TBC1 domain family member 7 (Tbc1d7), Mus musculus

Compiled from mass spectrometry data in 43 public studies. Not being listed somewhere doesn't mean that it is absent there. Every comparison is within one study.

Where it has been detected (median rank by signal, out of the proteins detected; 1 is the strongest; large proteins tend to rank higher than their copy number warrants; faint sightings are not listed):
• lens fiber cells	#1000 of 2300 (1 study)
• pancreatic islets	#3000 of 8500 (2 studies)
• thoracic aorta	#3200 of 7900 (1 study)
• soleus muscle	#2700 of 4900 (2 studies, 2600 to 2800)
• primary neurons	#3800 of 9200 (1 study)
• cerebellum	#3400 of 6300 (2 studies, 3100 to 3800)
• striatum	#3500 of 6500 (3 studies, 2800 to 4600)
• prefrontal cortex	#3700 of 6300 (2 studies)
• hippocampal neurons	#4200 of 8000 (1 study)
• hippocampus	#4200 of 7300 (6 studies, 2700 to 5200)
• thalamus	#4800 of 8800 (1 study)
• cerebral cortex	#4300 of 7200 (3 studies, 4100 to 4600)
• hypothalamus	#4300 of 7100 (3 studies, 2700 to 4700)
• spinal cord macrophages	#4800 of 8400 (1 study)
• brain	#4600 of 7500 (7 studies, 380 to 5200)
• B cells	#4800 of 7500 (1 study)
• subcutaneous adipose tissue	#5600 of 8700 (1 study)
• visceral adipose tissue	#5600 of 8700 (1 study)
• embryonic fibroblasts	#5300 of 7700 (1 study)

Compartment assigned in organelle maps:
• cytoplasm	liver

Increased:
• anti-CD40 + IL-4 (40 h) vs naive — B cells purified from lymph nodes of adult C57BL/6 mice — 2.3× (n=3)
• Compound 27 Elovl1 inhibitor (7 days) vs vehicle — membrane fraction of bone marrow cells from INR leukemic mice co-cultured with bone marrow endothelial cells — 1.9× (n=3)
• hepatocyte-specific Atg7 knockout vs control — cytoplasmic fraction of livers from 3-month-old C57BL/6 mice — 1.8×
• postnatal day 5 vs day 2 — oocytes isolated from mouse ovaries — 2.1× (n=6)
• beta-cell Vps41 knockout vs floxed control — pancreatic islets of female mice — 1.7× (n=3)

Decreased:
• wild-type C. rodentium-attached cells (6 dpi) vs uninfected — EpCAM+ colonic epithelial cells sorted from distal colon of C57BL/6 mice — 1.8× (n=3)
• CRM12 C. rodentium-attached cells (6 dpi) vs uninfected — EpCAM+ colonic epithelial cells sorted from distal colon of C57BL/6 mice — 1.8× (n=3)
• fluvastatin pre-treatment vs none, both LPS + IL-4 in cholesterol-free medium — splenic B cells from adult C57BL/6J mice — 3.9× (n=4)